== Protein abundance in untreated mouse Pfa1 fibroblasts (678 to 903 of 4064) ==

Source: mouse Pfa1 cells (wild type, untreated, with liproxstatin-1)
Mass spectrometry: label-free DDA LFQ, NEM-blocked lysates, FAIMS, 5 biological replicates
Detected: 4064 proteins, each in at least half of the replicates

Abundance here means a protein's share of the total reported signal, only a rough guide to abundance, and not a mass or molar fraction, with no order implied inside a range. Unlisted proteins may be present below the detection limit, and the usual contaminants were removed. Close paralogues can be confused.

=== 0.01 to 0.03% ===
gene	name
Aacs	Acetoacetyl-CoA synthetase
Abcf1	ATP-binding cassette sub-family F member 1
Acaca	Acetyl-CoA carboxylase 1
Acat2	Acetyl-CoA acetyltransferase, cytosolic
Acot7	Cytosolic acyl coenzyme A thioester hydrolase
Acp1	Low molecular weight phosphotyrosine protein phosphatase
Actl6a	Actin-like protein 6A
Actr2	Actin-related protein 2
Aifm1	Apoptosis-inducing factor 1, mitochondrial
Aimp2	Aminoacyl tRNA synthase complex-interacting multifunctional protein 2
Ak2	Adenylate kinase 2, mitochondrial
Akr1a1	Aldo-keto reductase family 1 member A1
Anp32a	Acidic leucine-rich nuclear phosphoprotein 32 family member A
Anp32e	Acidic leucine-rich nuclear phosphoprotein 32 family member E
Anxa4	Annexin A4
Anxa6	Annexin
Ap2a2	AP-2 complex subunit alpha-2
Ap2m1	AP-2 complex subunit mu
Api5	Apoptosis inhibitor 5
Aqp1	Aquaporin-1
Arcn1	Coatomer subunit delta
Arl8b	ADP-ribosylation factor-like protein 8B
Arpc2	Actin-related protein 2/3 complex subunit 2
Arpc3	Actin-related protein 2/3 complex subunit 3
Arpc5	Actin-related protein 2/3 complex subunit 5
Arpp19	cAMP-regulated phosphoprotein 19
Atp1a1	Sodium/potassium-transporting ATPase subunit alpha-1
Atp6v1b2	V-type proton ATPase subunit B, brain isoform
Atxn2l	Ataxin 2-like
Bag2	BAG family molecular chaperone regulator 2
Baz1b	Tyrosine-protein kinase BAZ1B
Bub3	Mitotic checkpoint protein BUB3
Cars1	Cysteine--tRNA ligase, cytoplasmic
Ccar1	Cell division cycle and apoptosis regulator protein 1
Cdh2	Cadherin-2
Cfl2	Cofilin-2
Chmp4b	Charged multivesicular body protein 4b
Ckap5	Cytoskeleton-associated protein 5
Clic4	Chloride intracellular channel protein 4
Copb1	Coatomer subunit beta
Copb2	Coatomer subunit beta'
Cops2	COP9 signalosome complex subunit 2
Cops5	COP9 signalosome complex subunit 5
Copz1	Coatomer subunit zeta-1
Cstf2	Cleavage stimulation factor subunit 2
Cttn	Src substrate cortactin
Cul4b	Cullin-4B
Cycs	Cytochrome c, somatic
Cyrib	CYFIP-related Rac1 interactor B
Dbnl	Drebrin-like protein
Dctn2	Dynactin subunit 2
Ddb1	DNA damage-binding protein 1
Ddost	Dolichyl-diphosphooligosaccharide--protein glycosyltransferase 48 kDa subunit
Ddx51	ATP-dependent RNA helicase DDX51
Dlat	Dihydrolipoyllysine-residue acetyltransferase component of pyruvate dehydrogenase complex, mitochondrial
Dlst	Dihydrolipoyllysine-residue succinyltransferase component of 2-oxoglutarate dehydrogenase complex, mitochondrial
Dnaja2	DnaJ homolog subfamily A member 2
Dnajc7	DnaJ homolog subfamily C member 7
Dnpep	Aspartyl aminopeptidase
Drg1	Developmentally-regulated GTP-binding protein 1
Ebna1bp2	Probable rRNA-processing protein EBP2
Eea1	Early endosome antigen 1
Efhd2	EF-hand domain-containing protein D2
Eif3h	Eukaryotic translation initiation factor 3 subunit H
Eif3i	Eukaryotic translation initiation factor 3 subunit I
Erp29	Endoplasmic reticulum resident protein 29
Etfa	Electron transfer flavoprotein subunit alpha, mitochondrial
Fbll1	RNA 2'-O-methyltransferase FBLL1
Fen1	Flap endonuclease 1
G3bp2	Ras GTPase-activating protein-binding protein 2
G6pdx	Glucose-6-phosphate 1-dehydrogenase X
Gemin5	Gem-associated protein 5
Glo1	Lactoylglutathione lyase
Glrx3	Glutaredoxin-3
Gnas	Guanine nucleotide-binding protein G(s) subunit alpha isoforms short
Gnb2	Guanine nucleotide-binding protein G(I)/G(S)/G(T) subunit beta-2
Gps1	COP9 signalosome complex subunit 1
Grpel1	GrpE protein homolog 1, mitochondrial
Gtf2i	General transcription factor II-I
Hadhb	Trifunctional enzyme subunit beta, mitochondrial
Heatr5a	HEAT repeat-containing protein 5A
Hk2	Hexokinase-2
Hmox1	Heme oxygenase 1
Hprt1	Hypoxanthine-guanine phosphoribosyltransferase
Hsd17b10	3-hydroxyacyl-CoA dehydrogenase type-2
Hspa14	Heat shock 70 kDa protein 14
Huwe1	E3 ubiquitin-protein ligase HUWE1
Hyou1	Hypoxia up-regulated protein 1
Idh3b	Isocitrate dehydrogenase
Idh3g	Isocitrate dehydrogenase [NAD] subunit gamma 1, mitochondrial
Igf2bp3	Insulin-like growth factor 2 mRNA-binding protein 3
Ilf2	Interleukin enhancer-binding factor 2
Ipo9	Importin-9
Kif5b	Kinesin-1 heavy chain
Kpna4	Importin subunit alpha-3
Ktn1	Kinectin
Lamp2	Lysosome-associated membrane glycoprotein 2
Lbr	Delta(14)-sterol reductase LBR
Lima1	LIM domain and actin-binding protein 1
Lman1	Protein ERGIC-53
Lonp1	Lon protease homolog, mitochondrial
Lox	Protein-lysine 6-oxidase
Lsm6	U6 snRNA-associated Sm-like protein LSm6
Lsm8	U6 snRNA-associated Sm-like protein LSm8
Luc7l2	Putative RNA-binding protein Luc7-like 2
Luc7l3	Luc7-like protein 3
M6pr	Cation-dependent mannose-6-phosphate receptor
Map1b	Microtubule-associated protein 1B
Mat2a	S-adenosylmethionine synthase isoform type-2
Mcm7	DNA replication licensing factor MCM7
Mnd1	Meiotic nuclear division protein 1 homolog
Mphosph10	U3 small nucleolar ribonucleoprotein protein MPP10
Mtco2	Cytochrome c oxidase subunit 2
Mthfd1l	Monofunctional C1-tetrahydrofolate synthase, mitochondrial
Mthfd2	Bifunctional methylenetetrahydrofolate dehydrogenase/cyclohydrolase, mitochondrial
Mtpn	Myotrophin
Myadm	Myeloid-associated differentiation marker
Myof	Myoferlin
Niban2	Protein Niban 2
Nmt1	Glycylpeptide N-tetradecanoyltransferase 1
Noc2l	Nucleolar complex protein 2 homolog
Nop14	Nucleolar protein 14
Nudcd2	NudC domain-containing protein 2
Nudt21	Cleavage and polyadenylation specificity factor subunit 5
Nup205	Nucleoporin 205
P10404	MLV-related proviral Env polyprotein
Pabpc4	Polyadenylate-binding protein
Pabpn1	Polyadenylate-binding protein 2
Paics	Bifunctional phosphoribosylaminoimidazole carboxylase/phosphoribosylaminoimidazole succinocarboxamide synthetase
Pcnp	PEST proteolytic signal-containing nuclear protein
Pcolce	Procollagen C-endopeptidase enhancer 1
Pdcd11	Protein RRP5 homolog
Pdcd5	Programmed cell death protein 5
Pdia4	Protein disulfide-isomerase A4
Pdlim5	PDZ and LIM domain protein 5
Pfas	Phosphoribosylformylglycinamidine synthase
Pfkl	ATP-dependent 6-phosphofructokinase, liver type
Pfkm	ATP-dependent 6-phosphofructokinase, muscle type
Pitpna	Phosphatidylinositol transfer protein alpha isoform
Pls3	Plastin-3
Pnp	Purine nucleoside phosphorylase
Poldip3	Polymerase delta-interacting protein 3
Ppfibp1	Liprin-beta-1
Ppil1	Peptidyl-prolyl cis-trans isomerase-like 1
Ppm1g	Protein phosphatase 1G
Ppp1cc	Serine/threonine-protein phosphatase PP1-gamma catalytic subunit
Ppp1r14b	Protein phosphatase 1 regulatory subunit 14B
Ppp2r2a	Serine/threonine-protein phosphatase 2A 55 kDa regulatory subunit B alpha isoform
Prdx5	Peroxiredoxin-5, mitochondrial
Prkar1a	cAMP-dependent protein kinase type I-alpha regulatory subunit
Psmb2	Proteasome subunit beta type-2
Psmb7	Proteasome subunit beta type-7
Psmd12	26S proteasome non-ATPase regulatory subunit 12
Psmd13	26S proteasome non-ATPase regulatory subunit 13
Psmd4	26S proteasome non-ATPase regulatory subunit 4
Psme1	Proteasome activator complex subunit 1
Psph	Phosphoserine phosphatase
Ptma	Prothymosin alpha
Ptrh2	Peptidyl-tRNA hydrolase 2, mitochondrial
Pura	Transcriptional activator protein Pur-alpha
Purb	Transcriptional regulator protein Pur-beta
Qars1	Glutamine--tRNA ligase
Ranbp3	Ran-binding protein 3
Rbbp4	Histone-binding protein RBBP4
Rbm39	RNA-binding protein 39
Rcc1	Regulator of chromosome condensation
Rcc2	Protein RCC2
Rcn2	Reticulocalbin-2
Rpl30	Large ribosomal subunit protein eL30
Rpl36a	Large ribosomal subunit protein eL42
Rpl39	Large ribosomal subunit protein eL39
Rpl7l1	Large ribosomal subunit protein uL30-like 1
Rpp30	Ribonuclease P protein subunit p30
Sae1	SUMO-activating enzyme subunit 1
Safb	Scaffold attachment factor B1
Sar1a	Small COPII coat GTPase SAR1A
Sar1b	Small COPII coat GTPase SAR1B
Sars1	Serine--tRNA ligase, cytoplasmic
Sec23b	Protein transport protein Sec23B
Sec24d	SEC24 homolog D, COPII coat complex component
Sec61a1	Protein transport protein Sec61 subunit alpha isoform 1
Septin2	Septin-2
Septin9	Septin-9
Sf3a3	Splicing factor 3A subunit 3
Sf3b2	Splicing factor 3B subunit 2
Shmt1	Serine hydroxymethyltransferase, cytosolic
Slc29a1	Equilibrative nucleoside transporter 1
Slc7a5	Large neutral amino acids transporter small subunit 1
Smc1a	Structural maintenance of chromosomes protein 1A
Smc3	Structural maintenance of chromosomes protein 3
Smc4	Structural maintenance of chromosomes protein 4
Snu13	NHP2-like protein 1
Spart	Spartin
Srp68	Signal recognition particle subunit SRP68
Srrt	Serrate RNA effector molecule homolog
Ssr1	Translocon-associated protein subunit alpha
Ssr4	Translocon-associated protein subunit delta
Suclg2	Succinate--CoA ligase [GDP-forming] subunit beta, mitochondrial
Supt16h	FACT complex subunit SPT16
Tars1	Threonine--tRNA ligase 1, cytoplasmic
Tbl3	Transducin beta-like protein 3
Tfg	TFG protein
Thrap3	Thyroid hormone receptor-associated protein 3
Timm13	Mitochondrial import inner membrane translocase subunit Tim13
Tnks1bp1	182 kDa tankyrase-1-binding protein
Top1	DNA topoisomerase 1
Tp53	Cellular tumor antigen p53
Tpp2	Tripeptidyl-peptidase 2
Trap1	Heat shock protein 75 kDa, mitochondrial
Trmt112	Multifunctional methyltransferase subunit TRM112-like protein
Tsr1	Pre-rRNA-processing protein TSR1 homolog
Tuba1c	Tubulin alpha-1C chain
Tubb3	Tubulin beta-3 chain
Ubap2	Ubiquitin-associated protein 2
Ube2k	Ubiquitin-conjugating enzyme E2 K
Ubfd1	Ubiquitin domain-containing protein UBFD1
Ubqln2	Ubiquilin-2
Ugp2	UTP--glucose-1-phosphate uridylyltransferase
Uqcrc1	Cytochrome b-c1 complex subunit 1, mitochondrial
Usp5	Ubiquitin carboxyl-terminal hydrolase 5
Vapa	Vesicle-associated membrane protein-associated protein A
Vat1	Synaptic vesicle membrane protein VAT-1 homolog
Wars1	Tryptophan--tRNA ligase, cytoplasmic
Wdr43	WD repeat-containing protein 43
Yars1	Tyrosine--tRNA ligase, cytoplasmic
Znf207	BUB3-interacting and GLEBS motif-containing protein ZNF207